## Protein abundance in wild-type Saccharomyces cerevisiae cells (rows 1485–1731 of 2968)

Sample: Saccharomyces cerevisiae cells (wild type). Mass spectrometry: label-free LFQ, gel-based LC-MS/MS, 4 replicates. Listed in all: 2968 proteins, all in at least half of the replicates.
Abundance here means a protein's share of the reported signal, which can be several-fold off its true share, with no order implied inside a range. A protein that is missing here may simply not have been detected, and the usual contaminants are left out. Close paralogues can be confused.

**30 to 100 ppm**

| gene | accession | description |
| --- | --- | --- |
| ACB1 | P31787 | Acyl-CoA-binding protein |
| ACP1 | P32463 | Acyl carrier protein, mitochondrial |
| ADP1 | P25371 | Probable ATP-dependent permease |
| AGE2 | P40529 | ADP-ribosylation factor GTPase-activating protein effector protein 2 |
| ARC40 | P38328 | Actin-related protein 2/3 complex subunit 1 |
| ARP5 | P53946 | Actin-related protein 5 |
| ARP7 | Q12406 | Actin-related protein 7 |
| ARP8 | Q12386 | Actin-like protein ARP8 |
| ATG27 | P46989 | Autophagy-related protein 27 |
| ATG42 | P38109 | Vacuolar serine-type carboxypeptidase ATG42 |
| ATP7 | P30902 | ATP synthase subunit d, mitochondrial |
| AYR1 | P40471 | NADPH-dependent 1-acyldihydroxyacetone phosphate reductase |
| BNA1 | P47096 | 3-hydroxyanthranilate 3,4-dioxygenase |
| BNA5 | Q05979 | Kynureninase |
| CBF1 | P17106 | Centromere-binding protein 1 |
| CBK1 | P53894 | Serine/threonine-protein kinase CBK1 |
| CDC42 | P19073 | Cell division control protein 42 |
| CDC55 | Q00362 | Protein phosphatase PP2A regulatory subunit B |
| CMS1 | Q07897 | Protein CMS1 |
| DAP1 | Q12091 | Damage response protein 1 |
| DAP2 | P18962 | Dipeptidyl aminopeptidase B |
| DCP1 | Q12517 | mRNA-decapping enzyme subunit 1 |
| DFR1 | P07807 | Dihydrofolate reductase |
| DLD1 | P32891 | D-lactate dehydrogenase [cytochrome] 1, mitochondrial |
| DSD1 | P53095 | D-serine dehydratase |
| DSL1 | P53847 | Protein transport protein DSL1 |
| EAP1 | P36041 | Protein EAP1 |
| ECM14 | P38836 | Inactive metallocarboxypeptidase ECM14 |
| EDC3 | P39998 | Enhancer of mRNA-decapping protein 3 |
| EFR3 | Q03653 | Protein EFR3 |
| ELP4 | Q02884 | Elongator complex protein 4 |
| ENA5/ENA2/ENA1 | Q12691 | Sodium/potassium exporting P-type ATPase 5 |
| FDC1 | Q03034 | Ferulic acid decarboxylase 1 |
| FPR3 | P38911 | Peptidyl-prolyl cis-trans isomerase |
| FSF1 | Q12029 | Sideroflexin FSF1 |
| GET1 | P53192 | Golgi to ER traffic protein 1 |
| GGC1 | P38988 | Mitochondrial GTP/GDP carrier protein 1 |
| GIP3 | Q03016 | GLC7-interacting protein 3 |
| GLC3 | P32775 | 1,4-alpha-glucan-branching enzyme |
| GNA1 | P43577 | Glucosamine 6-phosphate N-acetyltransferase |
| GNT1 | Q12096 | Glucose N-acetyltransferase 1 |
| GRX3 | Q03835 | Monothiol glutaredoxin-3 |
| GRX5 | Q02784 | Monothiol glutaredoxin-5, mitochondrial |
| GTB1 | Q04924 | Glucosidase 2 subunit beta |
| HAT1 | Q12341 | Histone acetyltransferase type B catalytic subunit |
| HCS1 | P34243 | DNA polymerase alpha-associated DNA helicase A |
| HPM1 | P40481 | Histidine protein methyltransferase 1 |
| HRB1 | P38922 | Serine/arginine (SR)-type shuttling mRNA binding protein HRB1 |
| HRK1 | Q08732 | Serine/threonine-protein kinase HRK1 |
| HSU1 | Q12198 | Homocysteine/cysteine synthase |
| IES6 | P32617 | Chromatin-remodeling complex subunit IES6 |
| IMP4 | P53941 | U3 small nucleolar ribonucleoprotein protein IMP4 |
| INO80 | P53115 | Chromatin-remodeling ATPase INO80 |
| KAE1 | P36132 | tRNA N6-adenosine threonylcarbamoyltransferase |
| KAP120 | Q02932 | Importin beta-like protein KAP120 |
| KAP122 | P32767 | Importin beta-like protein KAP122 |
| LAG1 | P38703 | Ceramide synthase LAG1 |
| LCB4 | Q12246 | Sphingoid long chain base kinase 4 |
| LRP1 | P38801 | Exosome complex protein LRP1 |
| MCM2 | P29469 | DNA replication licensing factor MCM2 |
| MCM5 | P29496 | Minichromosome maintenance protein 5 |
| MED8 | P38304 | Mediator of RNA polymerase II transcription subunit 8 |
| MNN10 | P50108 | Probable alpha-1,6-mannosyltransferase MNN10 |
| MPM1 | P40364 | Mitochondrial peculiar membrane protein 1 |
| MRP13 | P12686 | Small ribosomal subunit protein mS27 |
| MYO1 | P08964 | Myosin-1 |
| MYO3 | P36006 | Myosin-3 |
| NAT5 | Q08689 | N-alpha-acetyltransferase NAT5 |
| NBR9 | Q08954 | Endonuclease NBR9 |
| NCE102 | Q12207 | Non-classical export protein 2 |
| NNT1 | Q05874 | Protein N-terminal and lysine N-methyltransferase EFM7 |
| NOT5 | Q12514 | General negative regulator of transcription subunit 5 |
| NSA1 | P53136 | Ribosome biogenesis protein NSA1 |
| OAC1 | P32332 | Mitochondrial oxaloacetate transport protein |
| OSH2 | Q12451 | Oxysterol-binding protein homolog 2 |
| OTU1 | P43558 | Ubiquitin thioesterase OTU1 |
| PAC10 | P48363 | Prefoldin subunit 3 |
| PAM18 | Q07914 | Mitochondrial import inner membrane translocase subunit TIM14 |
| PDR15 | Q04182 | ATP-dependent permease PDR15 |
| PFK26 | P40433 | 6-phosphofructo-2-kinase 1 |
| PHO5 | P00635 | Repressible acid phosphatase |
| PIC2 | P40035 | Mitochondrial phosphate carrier protein 2 |
| PNP1 | Q05788 | Purine nucleoside phosphorylase |
| POM33 | Q12164 | Pore membrane protein of 33 kDa |
| PRP19 | P32523 | Pre-mRNA-processing factor 19 |
| PTA1 | Q01329 | Pre-tRNA-processing protein PTA1 |
| PTC5 | Q12511 | [Pyruvate dehydrogenase [acetyl-transferring]]-phosphatase 1, mitochondrial |
| PUF3 | Q07807 | mRNA-binding protein PUF3 |
| PUF4 | P25339 | Pumilio homology domain family member 4 |
| PWP2 | P25635 | Periodic tryptophan protein 2 |
| PYK2 | P52489 | Pyruvate kinase 2 |
| RAD23 | P32628 | UV excision repair protein RAD23 |
| RBL2 | P48606 | Tubulin-specific chaperone A |
| RDH54 | P38086 | DNA repair and recombination protein RDH54 |
| RFC5 | P38251 | Replication factor C subunit 5 |
| RGD2 | P43556 | Rho-GTPase-activating protein RGD2 |
| RKR1 | Q04781 | E3 ubiquitin-protein ligase listerin |
| RMT2 | Q03305 | Protein arginine N-methyltransferase 2 |
| RPA14 | P50106 | DNA-directed RNA polymerase I subunit RPA14 |
| RPB3 | P16370 | DNA-directed RNA polymerase II subunit RPB3 |
| RPC37 | P36121 | DNA-directed RNA polymerase III subunit RPC5 |
| RPD3 | P32561 | Histone deacetylase RPD3 |
| RQC1 | Q05468 | Ribosome quality control complex subunit 1 |
| RRP14 | P36080 | Ribosomal RNA-processing protein 14 |
| RRP17 | Q04031 | Ribosomal RNA-processing protein 17 |
| RRP9 | Q06506 | Ribosomal RNA-processing protein 9 |
| RSC2 | Q06488 | Chromatin structure-remodeling complex subunit RSC2 |
| RSC58 | Q07979 | Chromatin structure-remodeling complex protein RSC58 |
| RSN1 | Q03516 | Uncharacterized protein RSN1 |
| RSR1 | P13856 | Ras-related protein RSR1 |
| RTC1 | Q08281 | Restriction of telomere capping protein 1 |
| RTT10 | Q08924 | tRNA (34-2'-O)-methyltransferase regulator RTT10 |
| SAP185 | P40856 | SIT4-associating protein SAP185 |
| SAP190 | P36123 | SIT4-associating protein SAP190 |
| SBH2 | P52871 | Protein transport protein SBH2 |
| SCO1 | P23833 | Protein SCO1, mitochondrial |
| SCP1 | Q08873 | Transgelin |
| SCT1 | P32784 | Glycerol-3-phosphate O-acyltransferase 1 |
| SCW4 | P53334 | Probable family 17 glucosidase SCW4 |
| SDH1 | Q00711 | Succinate dehydrogenase [ubiquinone] flavoprotein subunit, mitochondrial |
| SDH2 | P21801 | Succinate dehydrogenase [ubiquinone] iron-sulfur subunit, mitochondrial |
| SEC15 | P22224 | Exocyst complex component SEC15 |
| SEC2 | P17065 | Rab guanine nucleotide exchange factor SEC2 |
| SEC20 | P28791 | Protein transport protein SEC20 |
| SEC65 | P29478 | Signal recognition particle subunit SEC65 |
| SEC72 | P39742 | Translocation protein SEC72 |
| SED4 | P25365 | Putative guanine nucleotide-exchange factor SED4 |
| SER3 | P40054 | D-3-phosphoglycerate dehydrogenase 1 |
| SGM1 | P47166 | Protein SGM1 |
| SGN1 | P40561 | RNA-binding protein SGN1 |
| SIN4 | P32259 | Mediator of RNA polymerase II transcription subunit 16 |
| SIS2 | P36024 | Phosphopantothenoylcysteine decarboxylase subunit SIS2 |
| SKG3 | Q06315 | Protein SKG3 |
| SKP1 | P52286 | Suppressor of kinetochore protein 1 |
| SKY1 | Q03656 | Serine/threonine-protein kinase SKY1 |
| SNQ2 | P32568 | Protein SNQ2 |
| SRN2 | Q99176 | Protein SRN2 |
| SST2 | P11972 | Protein SST2 |
| STT3 | P39007 | Dolichyl-diphosphooligosaccharide--protein glycosyltransferase subunit STT3 |
| SWI3 | P32591 | SWI/SNF complex subunit SWI3 |
| TGL1 | P34163 | Sterol esterase TGL1 |
| THI20 | Q08224 | Hydroxymethylpyrimidine/phosphomethylpyrimidine kinase THI20 |
| TRM11 | Q12463 | tRNA (guanine(10)-N(2))-methyltransferase |
| TRM44 | Q02648 | tRNA (uracil-O(2)-)-methyltransferase |
| TRP1 | P00912 | N-(5'-phosphoribosyl)anthranilate isomerase |
| TSR4 | P25040 | 20S rRNA accumulation protein 4 |
| UGA2 | P38067 | Succinate-semialdehyde dehydrogenase [NADP(+)] |
| UTP4 | Q06679 | U3 small nucleolar RNA-associated protein 4 |
| VAN1 | P23642 | Mannan polymerase I complex VAN1 subunit |
| VMA3 | P25515 | V-type proton ATPase subunit c |
| VMS1 | Q04311 | tRNA endonuclease VMS1 |
| VPH2 | P32341 | Vacuolar ATPase assembly integral membrane protein VPH2 |
| VPS24 | P36095 | Vacuolar protein-sorting-associated protein 24 |
| VPS29 | P38759 | Vacuolar protein sorting-associated protein 29 |
| VTC5 | P38966 | Vacuole transporter chaperone complex subunit 5 |
| YBL028C | P38202 | UPF0642 protein YBL028C |
| YET3 | Q07451 | Endoplasmic reticulum transmembrane protein 3 |
| YGL159W | P53110 | Uncharacterized protein YGL159W |
| YKE2 | P52553 | Prefoldin subunit 6 |
| YMR090W | Q04304 | UPF0659 protein YMR090W |
| YMR196W | Q04336 | Uncharacterized protein YMR196W |
| YOR131C | Q12486 | Uncharacterized hydrolase YOR131C |
| YTA7 | P40340 | ATPase histone chaperone YTA7 |

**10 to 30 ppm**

| gene name | accession | name |
| --- | --- | --- |
| ALG12 | P53730 | Dol-P-Man:Man(7)GlcNAc(2)-PP-Dol alpha-1,6-mannosyltransferase |
| APL2 | P36000 | AP-1 complex subunit beta-1 |
| BIM1 | P40013 | Protein BIM1 |
| BUL1 | P48524 | Ubiquitin ligase-binding protein BUL1 |
| CAB2 | P40506 | Phosphopantothenate--cysteine ligase CAB2 |
| CAB4 | P53332 | Phosphopantetheine adenylyltransferase |
| CDC8 | P00572 | Thymidylate kinase |
| CDC9 | P04819 | DNA ligase 1 |
| CHS1 | P08004 | Chitin synthase 1 |
| CNA1 | P23287 | Serine/threonine-protein phosphatase 2B catalytic subunit A1 |
| COG3 | P40094 | Conserved oligomeric Golgi complex subunit 3 |
| COQ1 | P18900 | Hexaprenyl pyrophosphate synthase, mitochondrial |
| COQ11 | Q05892 | MIOREX complex component 2 |
| CSL4 | P53859 | Exosome complex component CSL4 |
| CYC8 | P14922 | General transcriptional corepressor CYC8 |
| DNF1 | P32660 | Phospholipid-transporting ATPase DNF1 |
| DOM34 | P33309 | Protein DOM34 |
| DPH1 | P40487 | 2-(3-amino-3-carboxypropyl)histidine synthase subunit 1 |
| ECT1 | P33412 | Ethanolamine-phosphate cytidylyltransferase |
| ENT5 | Q03769 | Epsin-5 |
| FAP1 | P53971 | FKBP12-associated protein 1 |
| FET5 | P43561 | Iron transport multicopper oxidase FET5 |
| FOL3 | Q12676 | Dihydrofolate synthetase |
| FTR1 | P40088 | Plasma membrane iron permease |
| GOS1 | P38736 | Golgi SNAP receptor complex member 1 |
| GPM3 | Q12326 | Phosphoglycerate mutase 3 |
| HCA4 | P20448 | ATP-dependent RNA helicase HCA4 |
| HEM4 | P06174 | Uroporphyrinogen-III synthase |
| HIS2 | P38635 | Histidinol-phosphatase |
| HMG2 | P12684 | 3-hydroxy-3-methylglutaryl-coenzyme A reductase 2 |
| HTZ1 | Q12692 | Histone H2A.Z |
| KAP114 | P53067 | Importin subunit beta-5 |
| LSB5 | P25369 | LAS seventeen-binding protein 5 |
| MAK16 | P10962 | Protein MAK16 |
| MCM7 | P38132 | DNA replication licensing factor MCM7 |
| MCY1 | P53206 | Putative mitochondrial cysteine synthase |
| MDH2 | P22133 | Malate dehydrogenase, cytoplasmic |
| MIA40 | P36046 | Mitochondrial intermembrane space import and assembly protein 40 |
| MNS1 | P32906 | Endoplasmic reticulum mannosyl-oligosaccharide 1,2-alpha-mannosidase |
| MON2 | P48563 | Protein MON2 |
| MRN1 | Q08925 | RNA-binding protein MRN1 |
| MRPL15 | P36523 | Large ribosomal subunit protein mL57 |
| MRPL35 | Q06678 | Large ribosomal subunit protein mL38 |
| MSH6 | Q03834 | DNA mismatch repair protein MSH6 |
| NAM9 | P27929 | Small ribosomal subunit protein uS4m |
| NHP6B | P11633 | Non-histone chromosomal protein 6B |
| NTA1 | P40354 | Protein N-terminal amidase |
| NVJ2 | Q06833 | Nucleus-vacuole junction protein 2 |
| PAN3 | P36102 | PAN2-PAN3 deadenylation complex subunit PAN3 |
| PCC1 | Q3E833 | EKC/KEOPS complex subunit PCC1 |
| PDC5 | P16467 | Pyruvate decarboxylase isozyme 2 |
| PDC6 | P26263 | Pyruvate decarboxylase isozyme 3 |
| PEX19 | Q07418 | Peroxisomal membrane protein import receptor PEX19 |
| PMT4 | P46971 | Dolichyl-phosphate-mannose--protein mannosyltransferase 4 |
| PPA2 | P28239 | Inorganic pyrophosphatase, mitochondrial |
| RGD1 | P38339 | RHO GTPase-activating protein RGD1 |
| RGR1 | P19263 | Mediator of RNA polymerase II transcription subunit 14 |
| RIF1 | P29539 | Telomere length regulator protein RIF1 |
| ROK1 | P45818 | ATP-dependent RNA helicase ROK1 |
| ROY1 | Q04847 | Non-SCF-type F-box protein ROY1 |
| RPC34 | P32910 | DNA-directed RNA polymerase III subunit RPC6 |
| RRP4 | P38792 | Exosome complex component RRP4 |
| RTS1 | P38903 | Serine/threonine-protein phosphatase 2A 56 kDa regulatory subunit delta isoform |
| RTT106 | P40161 | Histone chaperone RTT106 |
| RUP1 | Q12242 | UBA domain-containing protein RUP1 |
| SCH9 | P11792 | Serine/threonine-protein kinase SCH9 |
| SEC39 | Q12745 | Protein transport protein SEC39 |
| SEN1 | Q00416 | Helicase SEN1 |
| SGT1 | Q08446 | Protein SGT1 |
| SMD1 | Q02260 | Small nuclear ribonucleoprotein Sm D1 |
| SSQ1 | Q05931 | Iron-sulfur cluster biogenesis chaperone, mitochondrial |
| STE20 | Q03497 | Serine/threonine-protein kinase STE20 |
| TBF1 | Q02457 | Protein TBF1 |
| TYW3 | P53177 | tRNA wybutosine-synthesizing protein 3 |
| UBA4 | P38820 | Adenylyltransferase and sulfurtransferase UBA4 |
| UBP10 | P53874 | Ubiquitin carboxyl-terminal hydrolase 10 |
| UTP6 | Q02354 | U3 small nucleolar RNA-associated protein 6 |
| VPS5 | Q92331 | Vacuolar protein sorting-associated protein 5 |
| VTA1 | Q06263 | Vacuolar protein sorting-associated protein VTA1 |
| WHI4 | Q07655 | Protein WHI4 |
| YCR016W | P25617 | Uncharacterized protein YCR016W |
| YDR061W | Q12298 | Uncharacterized ABC transporter ATP-binding protein YDR061W |
| YGR250C | P53316 | Uncharacterized RNA-binding protein YGR250C |
| YLR287C | Q05881 | Uncharacterized protein YLR287C |